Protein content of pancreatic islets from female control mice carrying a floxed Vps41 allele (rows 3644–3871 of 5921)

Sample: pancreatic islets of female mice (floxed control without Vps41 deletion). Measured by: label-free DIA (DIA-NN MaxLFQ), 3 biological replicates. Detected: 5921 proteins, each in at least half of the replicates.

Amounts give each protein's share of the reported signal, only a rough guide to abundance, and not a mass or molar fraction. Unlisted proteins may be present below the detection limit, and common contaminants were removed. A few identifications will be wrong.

rank	gene	accession	name	amount (ppm)	found_in
3644	Tnpo2	Q99LG2	Transportin-2	17	3/3
3645	Lrch1	P62046	Leucine-rich repeat and calponin homology domain-containing protein 1	17	3/3
3646	Slc30a9	Q5IRJ6	Proton-coupled zinc antiporter SLC30A9, mitochondrial	17	3/3
3647	Gcnt2	Q6T5E4	Glucosaminyl (N-acetyl) transferase 2, I-branching enzyme	17	3/3
3648	Polr2l	P62876	DNA-directed RNA polymerases I, II, and III subunit RPABC5	17	3/3
3649	Mrpl9	Q99N94	Large ribosomal subunit protein bL9m	17	3/3
3650	Tmem160	Q9D938	Transmembrane protein 160	17	3/3
3651	Glb1l2	Q3UPY5	Beta-galactosidase-1-like protein 2	17	3/3
3652	Kdelr2	Q9CQM2	ER lumen protein-retaining receptor 2	17	3/3
3653	Mxra7	Q9CZH7	Matrix-remodeling-associated protein 7	17	3/3
3654	Kif3a	P28741	Kinesin-like protein KIF3A	17	3/3
3655	Slc25a44	Q8BGF9	Solute carrier family 25 member 44	17	3/3
3656	Hectd3	Q3U487	E3 ubiquitin-protein ligase HECTD3	17	3/3
3657	Dnajc21	E9Q8D0	DnaJ homolog subfamily C member 21	17	3/3
3658	Hbs1l	Q69ZS7	HBS1-like protein	17	3/3
3659	Polr2c	P97760	DNA-directed RNA polymerase II subunit RPB3	17	3/3
3660	Pdk2	Q9JK42	[Pyruvate dehydrogenase (acetyl-transferring)] kinase isozyme 2, mitochondrial	17	3/3
3661	Yars2	Q8BYL4	Tyrosine--tRNA ligase, mitochondrial	17	3/3
3662	Isg15	Q64339	Ubiquitin-like protein ISG15	17	3/3
3663	Ctdp1	Q7TSG2	RNA polymerase II subunit A C-terminal domain phosphatase	17	3/3
3664	Sap30bp	Q02614	SAP30-binding protein	17	3/3
3665	Akap12	Q9WTQ5	A-kinase anchor protein 12	17	3/3
3666	Trim41	Q5NCC3	E3 ubiquitin-protein ligase TRIM41	17	3/3
3667	Slc7a8	Q9QXW9	Large neutral amino acids transporter small subunit 2	17	3/3
3668	Mpst	Q99J99	3-mercaptopyruvate sulfurtransferase	17	3/3
3669	Ramac	Q9CQY2	RNA guanine-N7 methyltransferase activating subunit	17	3/3
3670	Tle3	Q08122	Transducin-like enhancer protein 3	17	3/3
3671	Xpo4	Q9ESJ0	Exportin-4	17	3/3
3672	Smarca2	Q6DIC0	SWI/SNF-related matrix-associated actin-dependent regulator of chromatin subfamily A member 2	17	3/3
3673	Cul4b	A2A432	Cullin-4B	17	3/3
3674	Uqcc1	Q9CWU6	Ubiquinol-cytochrome c reductase complex assembly factor 1	17	3/3
3675	Fmr1	P35922	Fragile X messenger ribonucleoprotein 1	17	3/3
3676	Gramd1a	Q8VEF1	Protein Aster-A	17	3/3
3677	Tbce	Q8CIV8	Tubulin-specific chaperone E	17	3/3
3678	Anxa1	P10107	Annexin A1	17	3/3
3679	Tom1l1	Q923U0	TOM1-like protein 1	17	3/3
3680	Coq5	Q9CXI0	2-methoxy-6-polyprenyl-1,4-benzoquinol methylase, mitochondrial	17	3/3
3681	Slc4a7	Q8BTY2	Sodium bicarbonate cotransporter 3	17	3/3
3682	Cd38	P56528	ADP-ribosyl cyclase/cyclic ADP-ribose hydrolase 1	17	3/3
3683	Cdc123	Q8CII2	Translation initiation factor eIF2 assembly protein	17	3/3
3684	Itga1	Q3V3R4	Integrin alpha-1	17	3/3
3685	Fyco1	Q8VDC1	FYVE and coiled-coil domain-containing protein 1	17	3/3
3686	Mfap1a/Mfap1b	C0HKD8	Microfibrillar-associated protein 1A	17	3/3
3687	Vps33a	Q9D2N9	Vacuolar protein sorting-associated protein 33A	17	3/3
3688	Ric8a	Q3TIR3	Chaperone Ric-8A	17	3/3
3689	Phyhipl	Q8BGT8	Phytanoyl-CoA hydroxylase-interacting protein-like	17	3/3
3690	Tubb2b	Q9CWF2	Tubulin beta-2B chain	17	3/3
3691	Trim56	Q80VI1	E3 ubiquitin-protein ligase TRIM56	17	3/3
3692	Trmt2a	Q8BNV1	tRNA (uracil-5-)-methyltransferase homolog A	17	3/3
3693	Pnkp	Q9JLV6	Bifunctional polynucleotide phosphatase/kinase	17	3/3
3694	Oxr1	Q4KMM3	Oxidation resistance protein 1	17	3/3
3695	Uck1	P52623	Uridine-cytidine kinase 1	17	3/3
3696	Casp8	O89110	Caspase-8	17	3/3
3697	Pkn1	P70268	Serine/threonine-protein kinase N1	17	3/3
3698	Abcc1	O35379	Multidrug resistance-associated protein 1	17	3/3
3699	Gng2	P63213	Guanine nucleotide-binding protein G(I)/G(S)/G(O) subunit gamma-2	17	3/3
3700	Gpaa1	Q9WTK3	GPI-anchor transamidase component GPAA1	17	3/3
3701	Scaf8	Q6DID3	SR-related and CTD-associated factor 8	17	3/3
3702	Map2k4	P47809	Dual specificity mitogen-activated protein kinase kinase 4	17	3/3
3703	Cluh	Q5SW19	Clustered mitochondria protein homolog	17	3/3
3704	Tacc2	A0A140LHH8	Transforming acidic coiled-coil-containing protein 2	17	3/3
3705	Ogfod3	Q9D136	2-oxoglutarate and iron-dependent oxygenase domain-containing protein 3	17	3/3
3706	Thbs3	Q05895	Thrombospondin-3	16	2/3
3707	Gad1	P48318	Glutamate decarboxylase 1	16	3/3
3708	Exosc5	Q9CRA8	Exosome complex component RRP46	16	3/3
3709	Ttc33	Q9D6K7	Tetratricopeptide repeat protein 33	16	3/3
3710	Mcur1	Q9CXD6	Mitochondrial calcium uniporter regulator 1	16	3/3
3711	Stag1	Q9D3E6	Cohesin subunit SA-1	16	3/3
3712	Mrpl19	Q9D338	Large ribosomal subunit protein bL19m	16	3/3
3713	Gtpbp4	Q99ME9	GTP-binding protein 4	16	3/3
3714	Cdcp1	Q5U462	CUB domain-containing protein 1	16	3/3
3715	Ciapin1	Q8WTY4	Anamorsin	16	3/3
3716	Hsdl1	Q8BTX9	Inactive hydroxysteroid dehydrogenase-like protein 1	16	3/3
3717	Dym	Q8CHY3	Dymeclin	16	3/3
3718	Ankrd13a	Q80UP5	Ankyrin repeat domain-containing protein 13A	16	3/3
3719	Cep170	Q6A065	Centrosomal protein of 170 kDa	16	3/3
3720	Ralgapb	Q8BQZ4	Ral GTPase-activating protein subunit beta	16	3/3
3721	Nudt4	Q8R2U6	Diphosphoinositol polyphosphate phosphohydrolase 2	16	3/3
3722	Kifbp	Q6ZPU9	KIF-binding protein	16	3/3
3723	Cpm	Q80V42	Carboxypeptidase M	16	3/3
3724	Arid1a	A2BH40	AT-rich interactive domain-containing protein 1A	16	3/3
3725	Top2a/Top2b	Q01320	DNA topoisomerase 2-alpha	16	3/3
3726	Mtpap	Q9D0D3	Poly(A) RNA polymerase, mitochondrial	16	3/3
3727	P33monox	Q9DBN4	Putative monooxygenase p33MONOX	16	3/3
3728	Npm3	Q9CPP0	Nucleoplasmin-3	16	3/3
3729	Rtl8b	Q9D1F0	CAAX box 1 homolog A (Human)	16	3/3
3730	Syt2	P46097	Synaptotagmin-2	16	3/3
3731	Rbfox2	Q8BP71	RNA binding protein fox-1 homolog 2	16	3/3
3732	Trmt10c	Q3UFY8	tRNA methyltransferase 10 homolog C	16	3/3
3733	Txndc15	Q6P6J9	Thioredoxin domain-containing protein 15	16	3/3
3734	Ube4a	E9Q735	Ubiquitin conjugation factor E4 A	16	3/3
3735	Cpeb4/Cpeb3	Q7TN98	Cytoplasmic polyadenylation element-binding protein 4	16	3/3
3736	Slc44a2	Q8BY89	Choline transporter-like protein 2	16	3/3
3737	Naalad2	Q9CZR2	N-acetylated-alpha-linked acidic dipeptidase 2	16	3/3
3738	Galnt7	Q80VA0	N-acetylgalactosaminyltransferase 7	16	3/3
3739	Vti1a	O89116	Vesicle transport through interaction with t-SNAREs homolog 1A	16	3/3
3740	Eefsec	Q9JHW4	Selenocysteine-specific elongation factor	16	3/3
3741	Mettl16	Q9CQG2	RNA N(6)-adenosine-methyltransferase METTL16	16	3/3
3742	Fkbp15	Q6P9Q6	FK506-binding protein 15	16	3/3
3743	Trim3	Q9R1R2	Tripartite motif-containing protein 3	16	3/3
3744	Nova2	A0A1W2P872	RNA-binding protein Nova-2	16	3/3
3745	Rps6ka4	Q9Z2B9	Ribosomal protein S6 kinase alpha-4	16	3/3
3746	Gpld1	O70362	Phosphatidylinositol-glycan-specific phospholipase D	16	3/3
3747	Tubgcp2	Q921G8	Gamma-tubulin complex component 2	16	3/3
3748	Nup58	Q8R332	Nucleoporin p58/p45	16	3/3
3749	Timm10b	Q9WV96	Mitochondrial import inner membrane translocase subunit Tim10 B	16	3/3
3750	Rasa1	E9PYG6	RAS p21 protein activator 1	16	3/3
3751	Rapgef4	Q9EQZ6	Rap guanine nucleotide exchange factor 4	16	3/3
3752	Wars2	Q9CYK1	Tryptophan--tRNA ligase, mitochondrial	16	3/3
3753	Golm1	Q91XA2	Golgi membrane protein 1	16	3/3
3754	Flot2	Q60634	Flotillin-2	16	3/3
3755	Rbm5	Q91YE7	RNA-binding protein 5	16	3/3
3756	Pgghg	Q8BP56	Protein-glucosylgalactosylhydroxylysine glucosidase	16	3/3
3757	Terf2ip	Q91VL8	Telomeric repeat-binding factor 2-interacting protein 1	16	3/3
3758	Ehhadh	Q9DBM2	Peroxisomal bifunctional enzyme	16	3/3
3759	Ap1g2	O88512	AP-1 complex subunit gamma-like 2	16	3/3
3760	Pip4p1	Q3TWL2	Type 1 phosphatidylinositol 4,5-bisphosphate 4-phosphatase	16	3/3
3761	Cnot6l	Q8VEG6	CCR4-NOT transcription complex subunit 6-like	16	3/3
3762	Pigk	Q9CXY9	GPI-anchor transamidase	16	3/3
3763	Abcf2	Q99LE6	ATP-binding cassette sub-family F member 2	16	3/3
3764	Naa25	Q8BWZ3	N-alpha-acetyltransferase 25, NatB auxiliary subunit	16	3/3
3765	Ddx47	Q9CWX9	Probable ATP-dependent RNA helicase DDX47	16	3/3
3766	Thoc7	Q7TMY4	THO complex subunit 7 homolog	16	3/3
3767	Siae	P70665	Sialate O-acetylesterase	16	3/3
3768	Parp12	Q8BZ20	Protein mono-ADP-ribosyltransferase PARP12	16	3/3
3769	Washc3	Q9CR27	WASH complex subunit 3	16	3/3
3770	Casd1	Q7TN73	N-acetylneuraminate (7)9-O-acetyltransferase	16	3/3
3771	Serpini2	Q9JK88	Serpin I2	16	2/3
3772	Washc4	Q3UMB9	WASH complex subunit 4	16	3/3
3773	Exosc9	Q9JHI7	Exosome complex component RRP45	16	3/3
3774	Plcg1	Q62077	1-phosphatidylinositol 4,5-bisphosphate phosphodiesterase gamma-1	16	3/3
3775	Elp4	Q9ER73	Elongator complex protein 4	16	3/3
3776	Zc3h7b	F8VPP8	Zinc finger CCCH type-containing 7B	16	3/3
3777	Lpgat1	Q91YX5	Acyl-CoA:lysophosphatidylglycerol acyltransferase 1	16	3/3
3778	Usp8	Q80U87	Ubiquitin carboxyl-terminal hydrolase 8	16	3/3
3779	Clstn1	Q9EPL2	Calsyntenin-1	16	3/3
3780	Myl12a	Q6ZWQ9	Myosin, light chain 12A, regulatory, non-sarcomeric	16	3/3
3781	Atg16l1	Q8C0J2	Autophagy-related protein 16-1	16	3/3
3782	Keap1	Q9Z2X8	Kelch-like ECH-associated protein 1	16	3/3
3783	Hspa12b	Q9CZJ2	Heat shock 70 kDa protein 12B	16	3/3
3784	Amacr	O09174	Alpha-methylacyl-CoA racemase	16	3/3
3785	Pycard	Q9EPB4	Apoptosis-associated speck-like protein containing a CARD	16	3/3
3786	Relch	Q148V7	RAB11-binding protein RELCH	16	3/3
3787	Exosc4	Q921I9	Exosome complex component RRP41	16	3/3
3788	Pum1	Q80U78	Pumilio homolog 1	16	3/3
3789	H2-Ab1	P14483	H-2 class II histocompatibility antigen, A beta chain	16	3/3
3790	Mgat1	P27808	Alpha-1,3-mannosyl-glycoprotein 2-beta-N-acetylglucosaminyltransferase	16	3/3
3791	Hexim1	Q8R409	Protein HEXIM1	16	3/3
3792	Vtn	P29788	Vitronectin	16	2/3
3793	Pcdh1	F7BJK1	Protocadherin 1	16	3/3
3794	G6pc3	Q6NSQ9	Glucose-6-phosphatase 3	16	3/3
3795	Rabgef1	Q9JM13	Rab5 GDP/GTP exchange factor	16	3/3
3796	Dach1	Q9QYB2	Dachshund homolog 1	16	3/3
3797	Gpr158	Q8C419	Metabotropic glycine receptor	16	3/3
3798	Eif2ak3	Q9Z2B5	Eukaryotic translation initiation factor 2-alpha kinase 3	16	3/3
3799	Negr1	Q80Z24	Neuronal growth regulator 1	16	3/3
3800	Fitm2	P59266	Acyl-coenzyme A diphosphatase FITM2	15	3/3
3801	Arl2bp	Q9D385	ADP-ribosylation factor-like protein 2-binding protein	15	3/3
3802	Dynlt3	P56387	Dynein light chain Tctex-type 3	15	3/3
3803	Rpa1	Q8VEE4	Replication protein A 70 kDa DNA-binding subunit	15	3/3
3804	Colgalt1	Q8K297	Procollagen galactosyltransferase 1	15	3/3
3805	Tnks1bp1	P58871	182 kDa tankyrase-1-binding protein	15	3/3
3806	Slmap	Q3URD3	Sarcolemmal membrane-associated protein	15	3/3
3807	Gtf2e1	Q9D0D5	General transcription factor IIE subunit 1	15	3/3
3808	Atg7	Q9D906	Ubiquitin-like modifier-activating enzyme ATG7	15	3/3
3809	Mlf2	Q99KX1	Myeloid leukemia factor 2	15	3/3
3810	Nop2	Q922K7	28S rRNA (cytosine-C(5))-methyltransferase	15	3/3
3811	Txndc11	Q8K2W3	Thioredoxin domain-containing protein 11	15	3/3
3812	Pptc7	Q6NVE9	Protein phosphatase PTC7 homolog	15	3/3
3813	Kifap3	P70188	Kinesin-associated protein 3	15	3/3
3814	Rims3	Q80U57	Regulating synaptic membrane exocytosis protein 3	15	3/3
3815	Clasp1	Q80TV8	CLIP-associating protein 1	15	3/3
3816	Osbpl1a	Q91XL9	Oxysterol-binding protein-related protein 1	15	3/3
3817	Ptprj	Q64455	Receptor-type tyrosine-protein phosphatase eta	15	3/3
3818	Ube2g2	P60605	Ubiquitin-conjugating enzyme E2 G2	15	3/3
3819	Eml4	Q3UMY5	Echinoderm microtubule-associated protein-like 4	15	3/3
3820	Abhd11	Q8K4F5	sn-1-specific diacylglycerol lipase ABHD11	15	3/3
3821	Rbm42	Q91V81	RNA-binding protein 42	15	3/3
3822	Ssh3	Q8K330	Protein phosphatase Slingshot homolog 3	15	3/3
3823	Atp6v0a2	P15920	V-type proton ATPase 116 kDa subunit a 2	15	3/3
3824	Tns1	A0A087WQS0	Tensin 1	15	3/3
3825	Edem2	Q8BJT9	ER degradation-enhancing alpha-mannosidase-like protein 2	15	3/3
3826	Mob1b/Mob1a	Q8BPB0	MOB kinase activator 1B	15	3/3
3827	Vip	A0A0R4J003	VIP peptides	15	3/3
3828	Rrp12	Q6P5B0	RRP12-like protein	15	3/3
3829	Tbrg4	Q91YM4	FAST kinase domain-containing protein 4	15	3/3
3830	A1cf	Q5YD48	APOBEC1 complementation factor	15	3/3
3831	Slc25a29	Q8BL03	Mitochondrial basic amino acids transporter	15	3/3
3832	Mrps28	Q9CY16	Small ribosomal subunit protein bS1m	15	3/3
3833	Lrrc8d	Q8BGR2	Volume-regulated anion channel subunit LRRC8D	15	3/3
3834	Plg	P20918	Plasminogen	15	2/3
3835	Spag9	Q58A65	C-Jun-amino-terminal kinase-interacting protein 4	15	3/3
3836	Tsc1	Q9EP53	Hamartin	15	3/3
3837	Ovca2	Q9D7E3	Esterase OVCA2	15	3/3
3838	Pwp1	Q99LL5	Periodic tryptophan protein 1 homolog	15	3/3
3839	Srsf4	Q8VE97	Serine/arginine-rich splicing factor 4	15	3/3
3840	Mrps22	Q9CXW2	Small ribosomal subunit protein mS22	15	3/3
3841	Stau1	Q9Z108	Double-stranded RNA-binding protein Staufen homolog 1	15	3/3
3842	Nptx1	Q62443	Neuronal pentraxin-1	15	3/3
3843	Ptk2b	Q9QVP9	Protein-tyrosine kinase 2-beta	15	3/3
3844	Wdr13	Q91V09	WD repeat-containing protein 13	15	3/3
3845	Epn1	Q80VP1	Epsin-1	15	3/3
3846	Mrpl15	Q9CPR5	Large ribosomal subunit protein uL15m	15	3/3
3847	Ficd	Q8BIX9	Protein adenylyltransferase FICD	15	3/3
3848	Cab39l	Q9DB16	Calcium-binding protein 39-like	15	3/3
3849	Hsd17b7	O88736	3-keto-steroid reductase/17-beta-hydroxysteroid dehydrogenase 7	15	3/3
3850	Armc8	Q9DBR3	Armadillo repeat-containing protein 8	15	3/3
3851	Dnajc6	Q80TZ3	Auxilin	15	3/3
3852	Fam98c	E9PYD1	Family with sequence similarity 98, member C	15	3/3
3853	Bloc1s1	O55102	Biogenesis of lysosome-related organelles complex 1 subunit 1	15	3/3
3854	Pak4	Q8BTW9	Serine/threonine-protein kinase PAK 4	15	3/3
3855	Gp2	Q9D733	Pancreatic secretory granule membrane major glycoprotein GP2	15	3/3
3856	Pnpla8	Q8K1N1	Calcium-independent phospholipase A2-gamma	15	3/3
3857	Mycbp2	Q7TPH6	E3 ubiquitin-protein ligase MYCBP2	15	3/3
3858	Nat2	P50295	Arylamine N-acetyltransferase 2	15	3/3
3859	Glmp	Q9JHJ3	Glycosylated lysosomal membrane protein	15	3/3
3860	Man1c1	Q6NXK9	alpha-1,2-Mannosidase	15	3/3
3861	Shroom2	A2ALU4	Protein Shroom2	15	3/3
3862	Tfb1m	Q8JZM0	Dimethyladenosine transferase 1, mitochondrial	15	3/3
3863	Pls1	Q3V0K9	Plastin-1	15	3/3
3864	Smpdl3a	P70158	Cyclic GMP-AMP phosphodiesterase SMPDL3A	15	3/3
3865	Trappc13	Q3TIR1	Trafficking protein particle complex subunit 13	15	3/3
3866	Inpp5f	Q8CDA1	Phosphatidylinositide phosphatase SAC2	15	3/3
3867	Psme3ip1	Q91WE2	PSME3-interacting protein	15	3/3
3868	Fn1	P11276	Fibronectin	15	2/3
3869	Smim7	Q5RKS2	Small integral membrane protein 7	15	3/3
3870	Lad1	P57016	Ladinin-1	15	3/3
3871	Tmem30b	Q8BHG3	Cell cycle control protein 50B	15	3/3